Cationic metabolite changes in mouse 3T3-L1 cells two days into MDI-induced adipogenesis

Mouse 3T3-L1 preadipocytes were exposed for two days to MDI (IBMX, dexamethasone and insulin). They were compared with uninduced cells. In this early phase, growth-arrested preadipocytes re-enter the cell cycle for a few rounds of division before adopting the fat-cell program. Cationic metabolites were measured by capillary electrophoresis–mass spectrometry in positive mode.

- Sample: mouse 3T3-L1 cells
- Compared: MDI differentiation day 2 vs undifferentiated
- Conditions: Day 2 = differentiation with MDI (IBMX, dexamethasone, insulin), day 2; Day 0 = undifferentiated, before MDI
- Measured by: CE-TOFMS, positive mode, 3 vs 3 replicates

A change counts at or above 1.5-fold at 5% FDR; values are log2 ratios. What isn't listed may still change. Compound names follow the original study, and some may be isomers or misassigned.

Of 66 compounds tested, 11 were higher and 19 lower in “Day 2” than in “Day 0”.

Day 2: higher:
{"Compound": "Thiamine", "Log2 ratio": "+3.1"}
{"Compound": "Putrescine", "Log2 ratio": "+2.6"}
{"Compound": "Ophthalmic acid", "Log2 ratio": "+2.3"}
{"Compound": "Argininosuccinic acid", "Log2 ratio": "+2.3"}
{"Compound": "Cytidine", "Log2 ratio": "+1.6"}
{"Compound": "Pyridoxine", "Log2 ratio": "+1.5"}
{"Compound": "Aspartic acid", "Log2 ratio": "+1.0"}
{"Compound": "Lysine", "Log2 ratio": "+0.9"}
{"Compound": "Adenine", "Log2 ratio": "+0.9"}
{"Compound": "Nicotinamide", "Log2 ratio": "+0.7"}
{"Compound": "Deoxycytidine", "Log2 ratio": "+0.7"}

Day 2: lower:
{"Molecule": "5-Hydroxyindoleacetic acid", "Log2 ratio": -3.6}
{"Molecule": "Proline", "Log2 ratio": -2.0}
{"Molecule": "Serine", "Log2 ratio": -1.9}
{"Molecule": "CAR 2:0", "Log2 ratio": -1.7}
{"Molecule": "Carnitine", "Log2 ratio": -1.5}
{"Molecule": "Glu-Glu", "Log2 ratio": -1.3}
{"Molecule": "Tyramine", "Log2 ratio": -1.3}
{"Molecule": "Hypotaurine", "Log2 ratio": -1.2}
{"Molecule": "Taurine", "Log2 ratio": -1.2}
{"Molecule": "Glycine", "Log2 ratio": -1.1}
{"Molecule": "Glycerophosphocholine", "Log2 ratio": -1.0}
{"Molecule": "5-Aminopentanoic acid", "Log2 ratio": -0.8}
{"Molecule": "Glutamic acid", "Log2 ratio": -0.8}
{"Molecule": "Asparagine", "Log2 ratio": -0.7}
{"Molecule": "1-Methylnicotinamide", "Log2 ratio": -0.7}
{"Molecule": "Methionine sulfoxide", "Log2 ratio": -0.7}
{"Molecule": "N-Acetylglucosamine", "Log2 ratio": -0.7}
{"Molecule": "Creatine", "Log2 ratio": -0.7}

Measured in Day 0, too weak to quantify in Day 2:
{"Molecule": "Indole-3-ethanol", "Replicates detected": "3/3"}

Putrescine rises 6-fold, fitting the polyamine synthesis that accompanies the early division phase; thiamine, ophthalmate and argininosuccinate also rise. 5-Hydroxyindoleacetate, a serotonin breakdown product that may come from serum, drops 12.5-fold. Proline, serine, glycine, carnitine and acetylcarnitine also decline. The comparison includes the switch to the hormone cocktail, so some changes may reflect the medium rather than differentiation.